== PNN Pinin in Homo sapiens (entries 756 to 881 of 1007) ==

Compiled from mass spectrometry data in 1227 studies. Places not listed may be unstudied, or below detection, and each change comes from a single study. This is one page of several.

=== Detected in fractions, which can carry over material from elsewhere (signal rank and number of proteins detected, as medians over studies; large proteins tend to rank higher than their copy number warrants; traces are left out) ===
* KE-37 cells, centrosomes [no. 750 of 3000 (1 study)]
* SUP-B15 cells, cell surface [no. 670 of 2300 (1 study)]
* MM.1S cells, cell surface [no. 810 of 2900 (1 study)]
* PC-3 cells, membranes [no. 1000 of 4600 (1 study)]
* A549 cells, early endosomes (Homo sapiens with Influenza A virus) [no. 1300 of 7400 (1 study)]
* glioblastoma cells, mitochondria-associated membranes [no. 1300 of 7500 (1 study)]
* cerebral cortex, microvessels [no. 1200 of 6100 (1 study)]
* A549 cells, late endosomes (Homo sapiens with Influenza A virus) [no. 1400 of 7200 (1 study)]
* engineered vascular tissue, soluble extract [no. 1600 of 8100 (1 study)]
* NGP cells, plasma membrane [no. 1400 of 5500 (1 study)]
* engineered vascular tissue, ECM-enriched extract (guanidine) [no. 1700 of 7800 (1 study)]
* fibroblasts, organelles [no. 1800 of 6700 (1 study)]
* IMR-90 cells, insoluble fraction [no. 1900 of 7300 (1 study)]

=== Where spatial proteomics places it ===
* nucleus [U2OS cells, NCI-H1568 cells, NCI-H1975 cells, NCI-H2009 cells, NCI-H727 cells, Flp-In 293 cells, HEK293 cells, SGBS adipocytes, SGBS preadipocytes, THP-1 cells, iNeurons, CFBE41o- cells]
* nucleus, including nucleolus [HCC827 cells, MCF7 cells, NCI-H322 cells, U251 cells]

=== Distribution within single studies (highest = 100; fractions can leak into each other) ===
* HCC2157 cells 100, HCC1599 cells 60, SUM185PE cells 42, HCC1937 cells 42, down to MDA-MB-231 cells 29
* embryonic stem cells 100, 2102Ep cells 85, foreskin fibroblasts 27
* induced pluripotent stem cells 100, iPSC-derived endothelial cells 33, HUVEC 26
* stromal vascular fraction 100, white adipose tissue 57, adipocytes 24
* PH5CH hepatocytes 100, HepG2 cells 99, Hep3B cells 96, Huh7 cells 81, down to HLE cells 50
* SW1990 cells 100, MIA PaCa-2 cells 83, PANC-1 cells 67, AsPC-1 cells 47, down to Panc 10.05 cells 20
* PH5CM-LTb1 cells 100, PH5CH-LTm cells 96, PH5CH cells 86, HepG2 cells 85, down to HLE cells 43
* fractions of neural stem cells: nucleus 100, whole 12, cytosol 12

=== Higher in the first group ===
* 3D culture vs 2D adherent culture, control shGFP cells, in human A673 Ewing sarcoma cells: 1.5× (n=3)
* Alzheimer's disease vs age-matched controls, in angular gyrus of human brain, sarkosyl-insoluble fraction: 1.9× (n=44)
* Crohn's disease affected area vs control, in ascending colon biopsies from pediatric patients: 2.5× (n=32)
* SARS-CoV-2 infection vs mock, in primary human brain astrocytes cultured from healthy cortical tissue: 1.4× (n=3)
* HIV-1 and SARS-CoV-2 co-infection vs mock, in primary human brain astrocytes cultured from healthy cortical tissue: 1.5× (n=3)
* colorectal cancer tumor vs adjacent normal tissue, in colon tissue from colorectal cancer patients: 2× (n=45)
* neoplastic parenchyma vs histologically healthy acinar parenchyma, in microdissected parenchymal regions of pancreas from pancreatic ductal adenocarcinoma patients: 1.6× (n=9)
* invasive carcinoma vs FOXJ1-negative epithelium, in laser-microdissected epithelial cells from human fallopian tube lesions and high-grade serous carcinoma: 1.5× (n=6)
* MLN4924 vs DMSO in complete medium, in human HEK293T cells: 1.6× (n=4)
* narciclasine (24 h) vs DMSO, in human HMC3 microglial cells: 1.5× (n=3)
* iPSC 201B7 vs parental dermal fibroblasts, in human induced pluripotent stem cells 201B7 vs human dermal fibroblasts HDF1388 in culture: 2.9× (n=3)
* JC polyomavirus infection (day 28) vs mock infection, in small extracellular vesicles from the supernatant of human iPSC-derived astrocytes: 7.8× (n=4)
* day 7 of differentiation vs day 0 iPSCs, in human Ff-I01 iPSCs differentiated into hepatocyte-like cells in 2D culture: 1.6× (n=3)
* hepatocellular carcinoma tumor vs adjacent non-tumor tissue, in liver tissue from patients with hepatocellular carcinoma: 2× (n=124)
* large cell neuroendocrine carcinoma vs adenocarcinoma, in early-stage non-small cell lung cancer tumours: 1.4× (n=10)
* 100 nM crenolanib vs DMSO control, in extracellular vesicles secreted by human MOLM-14 acute myeloid leukemia cells: 2.2× (n=3)
* 10 nM crenolanib plus 50 nM HPI-1 vs DMSO control, in extracellular vesicles secreted by human MOLM-14 acute myeloid leukemia cells: 2× (n=3)
* neural progenitor cells vs pluripotent stem cells, in neural progenitor cells differentiated from human induced pluripotent stem cells vs human induced pluripotent stem cells: 1.6× (n=6)
* pancreatoblastoma vs normal, in formalin-fixed paraffin-embedded pancreas tissue from people: 1.7× (n=9)
* 12 h after enzymatic dissociation vs undissociated monolayer, in human induced pluripotent stem cell-derived retinal pigment epithelium monolayers: 1.3× (n=3)
* oxaliplatin vs untreated, both with OGT knockdown, in human SW620 colorectal cancer cells: 2.2× (n=3)
* chronic vs acute stimulation at day 6, in in vitro stimulated primary human T cells: 3.1× (n=3)
* chronic vs acute stimulation at day 8, in in vitro stimulated primary human T cells: 2.7× (n=3)
* TNF plus cycloheximide (24 h) vs before treatment, in culture supernatant of human THP-1 cells: 2.4× (n=4)

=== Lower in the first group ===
* 22Rv1 prostate cancer cells vs benign RWPE-1 cells, both in MEM, in human 22Rv1 prostate cancer cells vs human RWPE-1 benign prostate epithelial cells: 1.7× (n=3)
* A922500 (DGAT1 inhibitor, 72 h) vs untreated, in human A375 melanoma cells: 1.6× (n=3)
* IPF normal-appearing alveoli vs nonfibrotic control alveoli, in laser-capture microdissected formalin-fixed lung tissue from humans: 5.5× (n=11)
* SARS-CoV-2 infection (24 h) vs mock, in human Calu-3 cells: 1.3× (n=3)
* day 43 vs day 0 of differentiation, in human cerebral organoids derived from stem cells: 1.4× (n=4)
* day 70 vs day 0 of differentiation, in human cerebral organoids derived from stem cells: 1.8× (n=4)
* day 120 vs day 0 of differentiation, in human cerebral organoids derived from stem cells: 1.9× (n=4)
* cortical organoids (IDMA medium) vs undifferentiated iPSCs, in 10-week cortical organoids differentiated from human induced pluripotent stem cells vs human induced pluripotent stem cells (UCLiOO017-A-1 line): 2.2× (n=3)
* cortical organoids (BrainPhys medium) vs undifferentiated iPSCs, in 10-week cortical organoids differentiated from human induced pluripotent stem cells vs human induced pluripotent stem cells (UCLiOO017-A-1 line): 3.8× (n=3)
* 120 days of differentiation vs undifferentiated stem cells, in human neocortex-derived neuroepithelial stem cell cultures: 2.4× (n=2)
* Barrett's esophagus vs normal esophagus, in esophageal biopsies from humans: 1.9× (n=5)
* E326K GCase overexpression vs empty vector, in human Flp-In T-REx HEK293 cells inducibly expressing V5-FLAG-tagged GCase or empty vector: 1.3× (n=2)
* TSPAN2 overexpression vs CD63 overexpression, in extracellular vesicles from human HEK-293T cells: 1.6× (n=3)
* TSPAN3 overexpression vs CD63 overexpression, in extracellular vesicles from human HEK-293T cells: 2.2× (n=3)
* day 12 of hepatogenic differentiation vs day 0 undifferentiated, in human induced pluripotent stem cells undergoing hepatogenic differentiation: 2.3× (n=4)
* day 12 of HC3X differentiation vs day 0 undifferentiated, in human induced pluripotent stem cells undergoing hepatogenic differentiation: 3.1× (n=4)
* day 20 of HC3X differentiation vs day 0 undifferentiated, in human induced pluripotent stem cells undergoing hepatogenic differentiation: 3.4× (n=4)
* testosterone, follistatin and myokine cocktail combined vs untreated, in human embryonic stem cell-derived skeletal muscle myotubes (GENEA016 line) differentiated in culture: 1.8× (n=3)
* follistatin vs untreated, in human embryonic stem cell-derived skeletal muscle myotubes (GENEA016 line) differentiated in culture: 2× (n=3)
* ionizing radiation-induced senescence vs proliferating cells, in human hTERT RPE-1 retinal pigment epithelial cells: 2× (n=4)
* SARS-CoV infection (48 h) vs mock, in human Huh7 hepatoma cells: 1.4× (n=3)
* Inflachromene (5 days) vs untreated, in proliferative early-passage human IMR90 lung fibroblasts: 1.7× (n=3)
* day 1 vs day 0 of neuronal differentiation, in H9 human embryonic stem cells differentiating into induced neurons by NGN2 induction: 1.9× (n=2)
* day 2 vs day 0 of neuronal differentiation, in H9 human embryonic stem cells differentiating into induced neurons by NGN2 induction: 1.9× (n=2)
* day 4 vs day 0 of neuronal differentiation, in H9 human embryonic stem cells differentiating into induced neurons by NGN2 induction: 1.7× (n=2)
* day 6 vs day 0 of neuronal differentiation, in H9 human embryonic stem cells differentiating into induced neurons by NGN2 induction: 1.6× (n=2); this study has 3 more such comparisons
* day 40 neurons vs undifferentiated iPSCs, in human iPSC-derived NGN2-induced glial-free excitatory neurons (igNeurons) differentiated from iPSCs: quantified only in iPSC day 0 (n=3)
* day 14 of neuronal induction vs undifferentiated iPSCs, in human iPSC-derived cells carrying doxycycline-inducible NGN2, cultured feeder-free: 1.9× (n=3)
* day 60 vs day 5 of maturation, cTnC D65A mutant, in human iPSC-derived cardiomyocytes: 20× (n=3)
* iPSC-derived endothelial cells (day 21) vs undifferentiated iPSCs, in human iPSC-derived endothelial cells vs human induced pluripotent stem cells: 2.9× (n=3)
* day 17 of differentiation vs day 0, in human induced pluripotent stem cells differentiated into keratinocytes in culture: 1.6× (n=5)
* day 21 of differentiation vs day 0 iPSCs, in human Ff-I01 iPSCs differentiated into hepatocyte-like cells in 2D culture: 1.5× (n=3)
* heat shock (0 h recovery) vs mock shock, in NP-40-soluble proteins of human K562 cells: 1.4× (n=3)
* heat shock (1 h recovery) vs mock shock, in NP-40-soluble proteins of human K562 cells: 1.3× (n=3)
* heat shock (2 h recovery) vs mock shock, in NP-40-soluble proteins of human K562 cells: 1.4× (n=3)
* MYLIP knockdown vs non-targeting control, in lysosomes isolated by Lyso-IP from human K562 CRISPRi cells (total lysosomal extract): 1.6× (n=3)
* ATP6V1E1 knockdown vs non-targeting control, in lysosomes isolated by Lyso-IP from human K562 CRISPRi cells (total lysosomal extract): 2.2× (n=3)
* LNCaP prostate cancer cells vs benign RWPE-1 cells, both in MEM, in human LNCaP prostate cancer cells vs human RWPE-1 benign prostate epithelial cells: 2.3× (n=3)
* M2 macrophages vs monocytes, in monocyte-derived myeloid cells from healthy human blood donors vs monocytes from healthy human blood donors: 1.8× (n=3)
* palbociclib (7 days) vs DMSO, in serum-containing medium, in human MDA-MB-231 breast cancer cells: 2× (n=2)
* palbociclib (7 days) vs DMSO, serum-free medium for the last 24 h, in human MDA-MB-231 breast cancer cells: 1.8× (n=3)
* radioresistant vs parental (radiosensitive), in human MDA-MB-231 triple-negative breast cancer cells: 2.5× (n=3)
* PC3 prostate cancer cells vs benign RWPE-1 cells, both in MEM, in human PC3 prostate cancer cells vs human RWPE-1 benign prostate epithelial cells: 2.5× (n=3)
* day 8 vs day 0 of neuronal induction, 2D culture, in human ReNcell neural stem cells differentiated into neurons: 1.4× (n=2)
* day 18 vs day 0 of neuronal induction, 2D culture, in human ReNcell neural stem cells differentiated into neurons: 1.7× (n=2)
* day 18 vs day 0 of neuronal induction, 3D culture, in human ReNcell neural stem cells differentiated into neurons: 1.4× (n=2)
* aging vs control, in human WI-38 fibroblast cells: 2.1×

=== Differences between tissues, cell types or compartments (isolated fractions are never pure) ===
* embryonal carcinoma cells vs foreskin fibroblasts, in Homo sapiens: 2.8× higher (n=3)
* primary adipocytes vs stromal vascular fraction, in Homo sapiens: 3.9× lower (n=7)
* cancer-associated fibroblasts vs cancer cell lines, in Homo sapiens: 1.8× lower (n=3)
* nucleus vs cytosol, resting cells, in Homo sapiens CD4+ T cells: 15× higher (n=3)
* isolated cerebral vessels vs bulk cortical tissue, in cortical brain tissue of healthy adult humans: 3.6× higher (n=4)
* nucleus vs cytoplasm in mock-infected cells, in Homo sapiens cultured cells: 51× higher (n=4)
* embryonic stem cells vs foreskin fibroblasts, in Homo sapiens: 3.5× higher (n=3)
* fibroblastic foci vs IPF alveoli, in laser-capture microdissected formalin-fixed lung tissue from humans: 2× lower (n=12)
* fibroblasts vs iPSCs, in Homo sapiens: 1.6× lower (n=3)
* foreskin fibroblasts vs H9 embryonic stem cells, in Homo sapiens: 1.6× lower (n=3)
* foreskin fibroblasts vs HS980 embryonic stem cells, in Homo sapiens: 1.7× lower (n=3)
* nuclear vs cytoplasmic fraction, mock-infected, in Homo sapiens foreskin fibroblasts: 21× higher (n=3)
* nuclear fraction vs cytoplasmic fraction, in Homo sapiens HEK293F cells: quantified only in nucleus input (n=4)
* HLE cells vs PH5CH hepatocytes, in Homo sapiens: 2× lower (n=3)
* HUVECs vs iPSCs, in Homo sapiens: 3.2× lower (n=3)
* hiPS cells vs HEK293 cells, both carrying inducible KRAB-dCas9, in Homo sapiens: 1.6× lower (n=3)
* neurites vs somata, wild-type ZNF804A, in Homo sapiens iPSC-derived cortical neurons: 3× lower (n=5)
* CD44-negative GLAST-negative oligodendrocyte-like cells vs CD44-positive GLAST-positive astrocyte-like cells, in sorted cells of the IDH1-mutant astrocytoma-derived line LGG275 after growth factor withdrawal: 1.5× higher (n=3)
* nucleus vs whole cell input, in human neural stem cells: 7.3× higher (n=4)
* nucleus vs cytosol, in human neural stem cells: 7.6× higher (n=4)
* SCC-25 cells vs HSC-6 cells, in Homo sapiens: 1.9× lower (n=3)
* small extracellular vesicles vs cell lysate, in human SW480 colorectal cancer cells: quantified only in SW480 lysate (n=3)
* small membrane-bound remnants vs cell lysate, in human SW480 colorectal cancer cells: 1.8× lower (n=3)
* whole adipose tissue vs stromal vascular fraction, in Homo sapiens: 1.7× lower (n=7)

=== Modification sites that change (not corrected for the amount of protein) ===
* K137 ubiquitination (GlyGly-Lys) (Q9H307): SARS-CoV-2 infection (24 h) vs mock, in human A549-ACE2 cells: 1.7× higher (n=4)
* K437 acetylation (Q9H307): HDAC3 knockout with catalytically inactive HDAC3 vs wild type, in human HAP1 cells: 1.5× higher (n=3)
* S100 phosphorylation (Q9H307): MRTX1257 (24 h) vs DMSO, in human NCI-H358 lung cancer cells: 1.3× higher (n=4)
* S100 phosphorylation (Q9H307): monkeypox virus infection (12 h) vs mock, in human foreskin fibroblast HFF-1 cells: 2.1× higher (n=5)
* S100 phosphorylation (Q9H307): monkeypox virus infection (24 h) vs mock, in human foreskin fibroblast HFF-1 cells: 2.5× higher (n=5)
* S100 phosphorylation (Q9H307): 500 nM HSND80 (4 h) vs DMSO, in human MDA-MB-231 breast cancer cells: 1.6× higher (n=4)
* S100 phosphorylation (Q9H307): USP7 inhibitor (2 h) vs untreated, in human retinal pigment epithelial cells: 1.8× lower (n=3)
* S100 phosphorylation (Q9H307): USP7 inhibitor (4 h) vs untreated, in human retinal pigment epithelial cells: 1.8× lower (n=2)